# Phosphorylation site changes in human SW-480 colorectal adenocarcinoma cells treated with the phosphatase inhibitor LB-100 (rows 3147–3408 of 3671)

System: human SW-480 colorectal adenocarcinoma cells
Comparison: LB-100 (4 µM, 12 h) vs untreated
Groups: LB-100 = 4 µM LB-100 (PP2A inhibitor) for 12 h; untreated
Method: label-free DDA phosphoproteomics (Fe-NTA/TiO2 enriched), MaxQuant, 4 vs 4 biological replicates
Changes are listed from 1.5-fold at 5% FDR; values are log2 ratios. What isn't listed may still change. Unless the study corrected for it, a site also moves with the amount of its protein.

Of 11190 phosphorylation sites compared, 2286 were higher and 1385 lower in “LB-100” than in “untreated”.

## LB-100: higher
NUP98 S524 (Nuclear pore complex protein Nup98-Nup96) [P52948]: +0.9, 4/4 agree; MACO1 S648 (Macoilin) [Q8N5G2]: +0.9, 3/3 agree; MACROH2A2 S129 (Core histone macro-H2A.2) [Q9P0M6]: +0.9, 4/4 agree; FASN T2204 (Fatty acid synthase) [P49327]: +0.9, 4/4 agree; PACS1 S430 (Phosphofurin acidic cluster sorting protein 1) [Q6VY07]: +0.9, 4/4 agree; MARK2 S619 (Serine/threonine-protein kinase MARK2) [Q7KZI7]: +0.9, 4/4 agree; MKI67 S1636 (Proliferation marker protein Ki-67) [P46013]: +0.9, 4/4 agree; DDX5 S480 (Probable ATP-dependent RNA helicase DDX5) [P17844]: +0.9, 4/4 agree; RAB6A S2 (Ras-related protein Rab-6A) [P20340]: +0.8, 2/2 agree; BCL9L S118 (B-cell CLL/lymphoma 9-like protein) [Q86UU0]: +0.8, 4/4 agree; NCL T367 (Nucleolin) [P19338]: +0.8, 4/4 agree; NHSL3 S612 (NHS-like protein 3) [Q9P206]: +0.8, 4/4 agree; ANLN S553 (Anillin) [Q9NQW6]: +0.8, 4/4 agree; ARID2 S1496 (AT-rich interactive domain-containing protein 2) [Q68CP9]: +0.8, 3/3 agree; MASTL S453 (Serine/threonine-protein kinase greatwall) [Q96GX5]: +0.8, 3/3 agree; THYN1 S14 (Thymocyte nuclear protein 1) [Q9P016]: +0.8, 3/3 agree; TJP1 S1617 (Tight junction protein 1) [Q07157]: +0.8, 4/4 agree; AHCTF1 S2212 (Protein ELYS) [Q8WYP5]: +0.8, 4/4 agree; SQSTM1 T269 (Sequestosome-1) [Q13501]: +0.8, 4/4 agree; USP24 S1612 (Ubiquitin carboxyl-terminal hydrolase 24) [Q9UPU5]: +0.8, 3/3 agree; PRR12 S1077 (Proline-rich protein 12) [Q9ULL5]: +0.8, 3/3 agree; ERC1 S37 (ELKS/Rab6-interacting/CAST family member 1) [Q8IUD2]: +0.8, 4/4 agree; FOXO3 S284 (Forkhead box protein O3) [O43524]: +0.8, 4/4 agree; FLNA S2152 (Filamin-A) [P21333]: +0.8, 4/4 agree; KIF1C S494 (Kinesin-like protein KIF1C) [O43896]: +0.8, 2/2 agree; SCRIB T749 (Protein scribble homolog) [Q14160]: +0.8, 4/4 agree.
IWS1 S720 (Protein IWS1 homolog) [Q96ST2]: +0.8, 4/4 agree; NET1 S106 (Neuroepithelial cell-transforming gene 1 protein) [Q7Z628]: +0.8, 4/4 agree; GAPVD1 S902 (GTPase-activating protein and VPS9 domain-containing protein 1) [Q14C86]: +0.8, 4/4 agree; DIAPH3 S1093 (Protein diaphanous homolog 3) [Q9NSV4]: +0.8, 4/4 agree; CIT S1940 (Citron Rho-interacting kinase) [O14578]: +0.8, 4/4 agree; PCF11 T535 (Pre-mRNA cleavage complex 2 protein Pcf11) [O94913]: +0.8, 4/4 agree; CCDC9 S362 (Coiled-coil domain-containing protein 9) [Q9Y3X0]: +0.8, 4/4 agree; PKP3 S123 (Plakophilin-3) [Q9Y446]: +0.8, 4/4 agree; TNKS1BP1 S893 (182 kDa tankyrase-1-binding protein) [Q9C0C2]: +0.8, 4/4 agree; HERC2 S368 (E3 ubiquitin-protein ligase HERC2) [O95714]: +0.8, 2/2 agree; CRK S125 (Adapter molecule crk) [P46108]: +0.8, 4/4 agree; TNKS1BP1 S1385 (182 kDa tankyrase-1-binding protein) [Q9C0C2]: +0.8, 4/4 agree; ATG2B S497 (Autophagy-related protein 2 homolog B) [Q96BY7]: +0.8, 4/4 agree; PRRC2A S761 (Protein PRRC2A) [P48634]: +0.8, 4/4 agree; TBC1D4 S318 (TBC1 domain family member 4) [O60343]: +0.8, 4/4 agree; ARHGAP4 S930 (Rho GTPase-activating protein 4) [P98171]: +0.8, 4/4 agree; HSPA4 T538 (Heat shock 70 kDa protein 4) [P34932]: +0.8, 4/4 agree; PAK4 S291 (Serine/threonine-protein kinase PAK 4) [O96013]: +0.8, 4/4 agree; ARHGEF16 S174 (Rho guanine nucleotide exchange factor 16) [Q5VV41]: +0.8, 4/4 agree; TCOF1 S503 (Treacle protein) [Q13428]: +0.8, 4/4 agree; MKI67 T2085 (Proliferation marker protein Ki-67) [P46013]: +0.8, 4/4 agree; SFPQ S521 (Splicing factor, proline- and glutamine-rich) [P23246]: +0.8, 3/3 agree; TMSB10 T34 (Thymosin beta-10) [P63313]: +0.8, 3/3 agree; SMTN S792 (Smoothelin) [P53814]: +0.8, 4/4 agree; RBM7 S137 (RNA-binding protein 7) [Q9Y580]: +0.8, 4/4 agree; PSIP1 S102 (PC4 and SFRS1-interacting protein) [O75475]: +0.8, 2/2 agree.
VAPB S158 (Vesicle-associated membrane protein-associated protein B/C) [O95292]: +0.8, 4/4 agree; PABPC1 S315 (Polyadenylate-binding protein 1) [P11940]: +0.8, 4/4 agree; AUP1 S385 (Lipid droplet-regulating VLDL assembly factor AUP1) [Q9Y679]: +0.8, 3/3 agree; ANO1 S107 (Anoctamin-1) [Q5XXA6]: +0.8, 4/4 agree; DMXL1 S924 (DmX-like protein 1) [Q9Y485]: +0.8, 4/4 agree; RAPGEF6 S1094 (Rap guanine nucleotide exchange factor 6) [Q8TEU7]: +0.8, 4/4 agree; DYNC1LI1 S510 (Cytoplasmic dynein 1 light intermediate chain 1) [Q9Y6G9]: +0.8, 4/4 agree; CRYBG2 S508 (Beta/gamma crystallin domain-containing protein 2) [Q8N1P7]: +0.8, 3/3 agree; EIF4B S442 (Eukaryotic translation initiation factor 4B) [P23588]: +0.8, 4/4 agree; EIF4B S445 (Eukaryotic translation initiation factor 4B) [P23588]: +0.8, 4/4 agree; RPAP1 S80 (RNA polymerase II-associated protein 1) [Q9BWH6]: +0.8, 4/4 agree; WFS1 S235 (Wolframin) [O76024]: +0.8, 4/4 agree; RBMX/RBMXL1 S277 (RNA-binding motif protein, X chromosome) [P38159]: +0.8, 4/4 agree; OSBPL8 S65 (Oxysterol-binding protein-related protein 8) [Q9BZF1]: +0.8, 4/4 agree; TRIP11 S486 (Thyroid receptor-interacting protein 11) [Q15643]: +0.8, 2/2 agree; VAMP8 S55 (Vesicle-associated membrane protein 8) [Q9BV40]: +0.8, 3/3 agree; RPL18A S123 (Large ribosomal subunit protein eL20) [Q02543]: +0.8, 4/4 agree; BAG3 T406 (BAG family molecular chaperone regulator 3) [O95817]: +0.8, 4/4 agree; BOD1L1 S1701 (Biorientation of chromosomes in cell division protein 1-like 1) [Q8NFC6]: +0.8, 4/4 agree; CDKN1A S130 (Cyclin-dependent kinase inhibitor 1) [P38936]: +0.8, 4/4 agree; TNRC6C S778 (Trinucleotide repeat-containing gene 6C protein) [Q9HCJ0]: +0.8, 4/4 agree; WAPL S904 (Wings apart-like protein homolog) [Q7Z5K2]: +0.8, 4/4 agree; ZZEF1 S1540 (Zinc finger ZZ-type and EF-hand domain-containing protein 1) [O43149]: +0.8, 4/4 agree; GATAD2B S486 (Transcriptional repressor p66-beta) [Q8WXI9]: +0.8, 4/4 agree; WDR62 S1348 (WD repeat-containing protein 62) [O43379]: +0.8, 4/4 agree; SYK S297 (Tyrosine-protein kinase SYK) [P43405]: +0.8, 4/4 agree.
ARHGEF12 S637 (Rho guanine nucleotide exchange factor 12) [Q9NZN5]: +0.8, 4/4 agree; UTP3 S150 (Something about silencing protein 10) [Q9NQZ2]: +0.8, 4/4 agree; NUP133 S7 (Nuclear pore complex protein Nup133) [Q8WUM0]: +0.8, 4/4 agree; JMJD1C T505 (Probable JmjC domain-containing histone demethylation protein 2C) [Q15652]: +0.8, 3/3 agree; AHNAK T5794 (Neuroblast differentiation-associated protein AHNAK) [Q09666]: +0.8, 4/4 agree; IQGAP3 S1424 (Ras GTPase-activating-like protein IQGAP3) [Q86VI3]: +0.8, 4/4 agree; JPT2 S30 (Jupiter microtubule associated homolog 2) [Q9H910]: +0.8, 4/4 agree; SPIN1 S124 (Spindlin-1) [Q9Y657]: +0.8, 4/4 agree; CARMIL1 S880 (F-actin-uncapping protein LRRC16A) [Q5VZK9]: +0.8, 4/4 agree; PHLDB1 S1017 (Pleckstrin homology-like domain family B member 1) [Q86UU1]: +0.8, 4/4 agree; CLIP2 S54 (CAP-Gly domain-containing linker protein 2) [Q9UDT6]: +0.8, 4/4 agree; HNRNPM S528 (Heterogeneous nuclear ribonucleoprotein M) [P52272]: +0.8, 4/4 agree; MAP4 S825 (Microtubule-associated protein 4) [P27816]: +0.8, 3/3 agree; HELZ2 S585 (3'-5' exoribonuclease HELZ2) [Q9BYK8]: +0.8, 4/4 agree; PTPN2 S298 (Tyrosine-protein phosphatase non-receptor type 2) [P17706]: +0.8, 4/4 agree; KLC3 S502 (Kinesin light chain 3) [Q6P597]: +0.8, 3/3 agree; GMIP S243 (GEM-interacting protein) [Q9P107]: +0.8, 4/4 agree; HSPA4 S692 (Heat shock 70 kDa protein 4) [P34932]: +0.8, 4/4 agree; FLNA S2510 (Filamin-A) [P21333]: +0.8, 4/4 agree; CAMSAP3 S431 (Calmodulin-regulated spectrin-associated protein 3) [Q9P1Y5]: +0.8, 4/4 agree; CDC25B S323 (M-phase inducer phosphatase 2) [P30305]: +0.8, 3/3 agree; SERBP1 S330 (SERPINE1 mRNA-binding protein 1) [Q8NC51]: +0.8, 4/4 agree; KIF20B S206 (Kinesin-like protein KIF20B) [Q96Q89]: +0.8, 4/4 agree; ZYX S281 (Zyxin) [Q15942]: +0.8, 4/4 agree; TMX1 S270 (Thioredoxin-related transmembrane protein 1) [Q9H3N1]: +0.8, 4/4 agree; NUMA1 T2015 (Nuclear mitotic apparatus protein 1) [Q14980]: +0.8, 4/4 agree.
RANBP1 S14 (Ran-specific GTPase-activating protein) [P43487]: +0.8, 4/4 agree; FMNL1 S624 (Formin-like protein 1) [O95466]: +0.8, 4/4 agree; EPS15 S796 (Epidermal growth factor receptor substrate 15) [P42566]: +0.8, 4/4 agree; SND1 S781 (Staphylococcal nuclease domain-containing protein 1) [Q7KZF4]: +0.8, 4/4 agree; NUDC S139 (Nuclear migration protein nudC) [Q9Y266]: +0.8, 4/4 agree; LRCH3 S419 (DISP complex protein LRCH3) [Q96II8]: +0.8, 4/4 agree; PLEKHG3 S433 (Pleckstrin homology domain-containing family G member 3) [A1L390]: +0.8, 4/4 agree; PDCD4 S76 (Programmed cell death protein 4) [Q53EL6]: +0.8, 4/4 agree; PHIP S674 (PH-interacting protein) [Q8WWQ0]: +0.8, 4/4 agree; NAB1 S180 (NGFI-A-binding protein 1) [Q13506]: +0.8, 4/4 agree; ACLY S455 (ATP-citrate synthase) [P53396]: +0.8, 4/4 agree; TNKS1BP1 T131 (182 kDa tankyrase-1-binding protein) [Q9C0C2]: +0.8, 4/4 agree; TMSB10 S41 (Thymosin beta-10) [P63313]: +0.8, 4/4 agree; ARHGEF16 S191 (Rho guanine nucleotide exchange factor 16) [Q5VV41]: +0.8, 4/4 agree; PIK3C2A S108 (Phosphatidylinositol 4-phosphate 3-kinase C2 domain-containing subunit alpha) [O00443]: +0.8, 4/4 agree; SQSTM1 S342 (Sequestosome-1) [Q13501]: +0.8, 4/4 agree; LMNB1 S210 (Lamin-B1) [P20700]: +0.8, 2/2 agree; DDX3X S90 (ATP-dependent RNA helicase DDX3X) [O00571]: +0.8, 4/4 agree; SRGAP2 S990 (SLIT-ROBO Rho GTPase-activating protein 2) [O75044]: +0.8, 4/4 agree; RGPD3/RGPD5/RGPD1/… S128 (RanBP2-like and GRIP domain-containing protein 3) [A6NKT7]: +0.8, 4/4 agree; PPP1R13B S710 (Apoptosis-stimulating of p53 protein 1) [Q96KQ4]: +0.8, 4/4 agree; CASZ1 S356 (Zinc finger protein castor homolog 1) [Q86V15]: +0.8, 4/4 agree; MON2 S205 (Protein MON2 homolog) [Q7Z3U7]: +0.8, 4/4 agree; PKP3 S313 (Plakophilin-3) [Q9Y446]: +0.8, 3/3 agree; ZNF318 T842 (Zinc finger protein 318) [Q5VUA4]: +0.8, 4/4 agree; RRP1B S245 (Ribosomal RNA processing protein 1 homolog B) [Q14684]: +0.8, 4/4 agree.
FAM117A S67 (Protein FAM117A) [Q9C073]: +0.8, 3/3 agree; SRRM2 T2289 (Serine/arginine repetitive matrix protein 2) [Q9UQ35]: +0.8, 4/4 agree; MRTFB S921 (Myocardin-related transcription factor B) [Q9ULH7]: +0.8, 4/4 agree; RRM2 T33 (Ribonucleoside-diphosphate reductase subunit M2) [P31350]: +0.8, 4/4 agree; RIF1 S2465 (Telomere-associated protein RIF1) [Q5UIP0]: +0.8, 4/4 agree; UBXN1 S200 (UBX domain-containing protein 1) [Q04323]: +0.8, 4/4 agree; CAMSAP1 S1080 (Calmodulin-regulated spectrin-associated protein 1) [Q5T5Y3]: +0.8, 3/3 agree; TMEM209 S222 (Transmembrane protein 209) [Q96SK2]: +0.8, 4/4 agree; MCM6 S13 (DNA replication licensing factor MCM6) [Q14566]: +0.8, 4/4 agree; WDR33 S1279 (pre-mRNA 3' end processing protein WDR33) [Q9C0J8]: +0.8, 4/4 agree; PATJ T858 (InaD-like protein) [Q8NI35]: +0.8, 4/4 agree; PRAG1 S805 (Inactive tyrosine-protein kinase PRAG1) [Q86YV5]: +0.8, 4/4 agree; EPB41L2 S598 (Band 4.1-like protein 2) [O43491]: +0.8, 4/4 agree; NCOA7 S384 (Nuclear receptor coactivator 7) [Q8NI08]: +0.8, 4/4 agree; ARHGAP19 S422 (Rho GTPase-activating protein 19) [Q14CB8]: +0.8, 2/2 agree; TNIK S640 (TRAF2 and NCK-interacting protein kinase) [Q9UKE5]: +0.8, 4/4 agree; EXOC7 S250 (Exocyst complex component 7) [Q9UPT5]: +0.8, 4/4 agree; PRKDC S3205 (DNA-dependent protein kinase catalytic subunit) [P78527]: +0.8, 4/4 agree; ATF1 S198 (Cyclic AMP-dependent transcription factor ATF-1) [P18846]: +0.8, 4/4 agree; LARP1 T782 (La-related protein 1) [Q6PKG0]: +0.8, 4/4 agree; AHNAK S511 (Neuroblast differentiation-associated protein AHNAK) [Q09666]: +0.8, 4/4 agree; SCRIB S1508 (Protein scribble homolog) [Q14160]: +0.8, 4/4 agree; FLII S856 (Protein flightless-1 homolog) [Q13045]: +0.8, 4/4 agree; SRGAP2 S993 (SLIT-ROBO Rho GTPase-activating protein 2) [O75044]: +0.8, 3/3 agree; MAP7D2 S315 (MAP7 domain-containing protein 2) [Q96T17]: +0.8, 4/4 agree; C6orf132 T661 (Uncharacterized protein C6orf132) [Q5T0Z8]: +0.8, 3/3 agree.
CEP43 T170 (Centrosomal protein 43) [O95684]: +0.8, 4/4 agree; LARP1 T1071 (La-related protein 1) [Q6PKG0]: +0.8, 4/4 agree; ZNF687 S1211 (Zinc finger protein 687) [Q8N1G0]: +0.8, 2/2 agree; CAVIN1 S167 (Caveolae-associated protein 1) [Q6NZI2]: +0.8, 4/4 agree; LMNB1 T20 (Lamin-B1) [P20700]: +0.8, 4/4 agree; RHPN2P1 S551 (Putative rhophilin-2-like protein RHPN2P1) [A8MT19]: +0.8, 3/3 agree; PRAG1 S510 (Inactive tyrosine-protein kinase PRAG1) [Q86YV5]: +0.8, 4/4 agree; TNIK S526 (TRAF2 and NCK-interacting protein kinase) [Q9UKE5]: +0.8, 4/4 agree; PPP6R3 S853 (Serine/threonine-protein phosphatase 6 regulatory subunit 3) [Q5H9R7]: +0.8, 4/4 agree; SHROOM3 S1441 (Protein Shroom3) [Q8TF72]: +0.8, 4/4 agree; DBN1 S339 (Drebrin) [Q16643]: +0.8, 4/4 agree; CDK13 T588 (Cyclin-dependent kinase 13) [Q14004]: +0.8, 4/4 agree; ARFIP1 S36 (Arfaptin-1) [P53367]: +0.8, 4/4 agree; NUFIP2 T220 (FMR1-interacting protein NUFIP2) [Q7Z417]: +0.8, 4/4 agree; BRAP S52 (BRCA1-associated protein) [Q7Z569]: +0.8, 3/3 agree; PCBD1 S9 (Pterin-4-alpha-carbinolamine dehydratase) [P61457]: +0.8, 4/4 agree; GIGYF2 S30 (GRB10-interacting GYF protein 2) [Q6Y7W6]: +0.8, 4/4 agree; NPM1 S143 (Nucleophosmin) [P06748]: +0.8, 3/3 agree; SSRP1 S437 (FACT complex subunit SSRP1) [Q08945]: +0.8, 3/3 agree; KDM2A T550 (Lysine-specific demethylase 2A) [Q9Y2K7]: +0.8, 4/4 agree; PPFIA1 S1172 (Liprin-alpha-1) [Q13136]: +0.8, 4/4 agree; NHSL1 S1233 (NHS-like protein 1) [Q5SYE7]: +0.8, 4/4 agree; DNAJC9 S109 (DnaJ homolog subfamily C member 9) [Q8WXX5]: +0.8, 4/4 agree; PPP6R1 S529 (Serine/threonine-protein phosphatase 6 regulatory subunit 1) [Q9UPN7]: +0.8, 4/4 agree; LATS2 S576 (Serine/threonine-protein kinase LATS2) [Q9NRM7]: +0.8, 4/4 agree; AMMECR1L S74 (AMMECR1-like protein) [Q6DCA0]: +0.8, 4/4 agree.
NPM1 S254 (Nucleophosmin) [P06748]: +0.8, 4/4 agree; MTM1 S588 (Myotubularin) [Q13496]: +0.8, 4/4 agree; TCOF1 T249 (Treacle protein) [Q13428]: +0.8, 4/4 agree; ZYX S267 (Zyxin) [Q15942]: +0.7, 4/4 agree; ARAP3 S1444 (Arf-GAP with Rho-GAP domain, ANK repeat and PH domain-containing protein 3) [Q8WWN8]: +0.7, 4/4 agree; BAD S118 (Bcl2-associated agonist of cell death) [Q92934]: +0.7, 4/4 agree; DNTTIP2 T232 (Deoxynucleotidyltransferase terminal-interacting protein 2) [Q5QJE6]: +0.7, 4/4 agree; SIPA1 S74 (Signal-induced proliferation-associated protein 1) [Q96FS4]: +0.7, 4/4 agree; EPB41 S674 (Protein 4.1) [P11171]: +0.7, 4/4 agree; FBXO46 S293 (F-box only protein 46) [Q6PJ61]: +0.7, 4/4 agree; ATXN2 S784 (Ataxin-2) [Q99700]: +0.7, 4/4 agree; SIK2 S587 (Serine/threonine-protein kinase SIK2) [Q9H0K1]: +0.7, 4/4 agree; AHNAK T638 (Neuroblast differentiation-associated protein AHNAK) [Q09666]: +0.7, 4/4 agree; CMTR1 S66 (Cap-specific mRNA (nucleoside-2'-O-)-methyltransferase 1) [Q8N1G2]: +0.7, 4/4 agree; PRR11 T287 (Proline-rich protein 11) [Q96HE9]: +0.7, 4/4 agree; CENPF S821 (Centromere protein F) [P49454]: +0.7, 4/4 agree; ANKLE2 S259 (Ankyrin repeat and LEM domain-containing protein 2) [Q86XL3]: +0.7, 4/4 agree; WDR44 T219 (WD repeat-containing protein 44) [Q5JSH3]: +0.7, 4/4 agree; CBX4 S415 (E3 SUMO-protein ligase CBX4) [O00257]: +0.7, 4/4 agree; PRKDC T2609 (DNA-dependent protein kinase catalytic subunit) [P78527]: +0.7, 4/4 agree; PCBP2 S272 (Poly(rC)-binding protein 2) [Q15366]: +0.7, 4/4 agree; CLIP2 S207 (CAP-Gly domain-containing linker protein 2) [Q9UDT6]: +0.7, 4/4 agree; HIRIP3 T84 (HIRA-interacting protein 3) [Q9BW71]: +0.7, 4/4 agree; NUP35 T308 (Nucleoporin NUP35) [Q8NFH5]: +0.7, 4/4 agree; PPIP5K1 S987 (Inositol hexakisphosphate and diphosphoinositol-pentakisphosphate kinase 1) [Q6PFW1]: +0.7, 3/3 agree; DENND4C S1046 (DENN domain-containing protein 4C) [Q5VZ89]: +0.7, 4/4 agree.
PPP1R9A S840 (Neurabin-1) [Q9ULJ8]: +0.7, 4/4 agree; KRT8 S258 (Keratin, type II cytoskeletal 8) [P05787]: +0.7, 4/4 agree; RIN1 S337 (Ras and Rab interactor 1) [Q13671]: +0.7, 4/4 agree; PARD3 S201 (Partitioning defective 3 homolog) [Q8TEW0]: +0.7, 3/3 agree; CAMSAP1 S500 (Calmodulin-regulated spectrin-associated protein 1) [Q5T5Y3]: +0.7, 4/4 agree; INTS4 T498 (Integrator complex subunit 4) [Q96HW7]: +0.7, 4/4 agree; PRKD2 S212 (Serine/threonine-protein kinase D2) [Q9BZL6]: +0.7, 3/3 agree; ZNF638 S128 (Zinc finger protein 638) [Q14966]: +0.7, 3/3 agree; CCDC97 S275 (Coiled-coil domain-containing protein 97) [Q96F63]: +0.7, 4/4 agree; HNRNPA1 S199 (Heterogeneous nuclear ribonucleoprotein A1) [P09651]: +0.7, 4/4 agree; PDLIM4 S11 (PDZ and LIM domain protein 4) [P50479]: +0.7, 4/4 agree; SIK2 S576 (Serine/threonine-protein kinase SIK2) [Q9H0K1]: +0.7, 4/4 agree; MEX3A S428 (RNA-binding protein MEX3A) [A1L020]: +0.7, 4/4 agree; HNRNPU S59 (Heterogeneous nuclear ribonucleoprotein U) [Q00839]: +0.7, 4/4 agree; PRKDC T2647 (DNA-dependent protein kinase catalytic subunit) [P78527]: +0.7, 4/4 agree; CNOT2 S126 (CCR4-NOT transcription complex subunit 2) [Q9NZN8]: +0.7, 4/4 agree; TJP2 T445 (Tight junction protein 2) [Q9UDY2]: +0.7, 4/4 agree; ARAF S186 (Serine/threonine-protein kinase A-Raf) [P10398]: +0.7, 4/4 agree; RLIM S164 (E3 ubiquitin-protein ligase RLIM) [Q9NVW2]: +0.7, 4/4 agree; ARK2N S69 (Protein ARK2N) [Q96B23]: +0.7, 4/4 agree; VGLL4 S149 (Transcription cofactor vestigial-like protein 4) [Q14135]: +0.7, 4/4 agree; IRS2 S608 (Insulin receptor substrate 2) [Q9Y4H2]: +0.7, 4/4 agree; ARK2N S66 (Protein ARK2N) [Q96B23]: +0.7, 4/4 agree; PPFIBP1 S794 (Liprin-beta-1) [Q86W92]: +0.7, 4/4 agree; TJP1 S212 (Tight junction protein 1) [Q07157]: +0.7, 3/3 agree; XRCC6 S520 (X-ray repair cross-complementing protein 6) [P12956]: +0.7, 4/4 agree.
TACC3 S434 (Transforming acidic coiled-coil-containing protein 3) [Q9Y6A5]: +0.7, 4/4 agree; SMPD4 S792 (Sphingomyelin phosphodiesterase 4) [Q9NXE4]: +0.7, 4/4 agree; DIDO1 S1456 (Death-inducer obliterator 1) [Q9BTC0]: +0.7, 4/4 agree; ASPM S605 (Abnormal spindle-like microcephaly-associated protein) [Q8IZT6]: +0.7, 4/4 agree; HTATSF1 S481 (17S U2 SnRNP complex component HTATSF1) [O43719]: +0.7, 4/4 agree; STMN1 S38 (Stathmin) [P16949]: +0.7, 4/4 agree; MICALL1 S295 (MICAL-like protein 1) [Q8N3F8]: +0.7, 4/4 agree; RMDN3 S46 (Regulator of microtubule dynamics protein 3) [Q96TC7]: +0.7, 4/4 agree; ARHGAP4 S860 (Rho GTPase-activating protein 4) [P98171]: +0.7, 4/4 agree; IQGAP2 S1356 (Ras GTPase-activating-like protein IQGAP2) [Q13576]: +0.7, 4/4 agree; PPME1 S243 (Protein phosphatase methylesterase 1) [Q9Y570]: +0.7, 4/4 agree; SH3KBP1 S503 (SH3 domain-containing kinase-binding protein 1) [Q96B97]: +0.7, 3/3 agree; FLYWCH2 S21 (FLYWCH family member 2) [Q96CP2]: +0.7, 4/4 agree; EPS8L3 S441 (Epidermal growth factor receptor kinase substrate 8-like protein 3) [Q8TE67]: +0.7, 4/4 agree; LDLRAP1 S14 (Low density lipoprotein receptor adapter protein 1) [Q5SW96]: +0.7, 4/4 agree; TTK S436 (Dual specificity protein kinase TTK) [P33981]: +0.7, 4/4 agree; POM121C S95 (Nuclear envelope pore membrane protein POM 121C) [A8CG34]: +0.7, 4/4 agree; TPR S2155 (Nucleoprotein TPR) [P12270]: +0.7, 4/4 agree; RANBP2 S1573 (E3 SUMO-protein ligase RanBP2) [P49792]: +0.7, 4/4 agree; RNF40 T557 (E3 ubiquitin-protein ligase BRE1B) [O75150]: +0.7, 4/4 agree; MYO9B S1935 (Unconventional myosin-IXb) [Q13459]: +0.7, 4/4 agree; CTTN T401 (Src substrate cortactin) [Q14247]: +0.7, 4/4 agree; SH3KBP1 S230 (SH3 domain-containing kinase-binding protein 1) [Q96B97]: +0.7, 4/4 agree; PRPF3 T167 (U4/U6 small nuclear ribonucleoprotein Prp3) [O43395]: +0.7, 2/2 agree; NUP107 S11 (Nuclear pore complex protein Nup107) [P57740]: +0.7, 4/4 agree; PAPOLG S508 (Poly(A) polymerase gamma) [Q9BWT3]: +0.7, 4/4 agree.
CAMKK2 S495 (Calcium/calmodulin-dependent protein kinase kinase 2) [Q96RR4]: +0.7, 3/3 agree; PPP1R18 S224 (Phostensin) [Q6NYC8]: +0.7, 4/4 agree.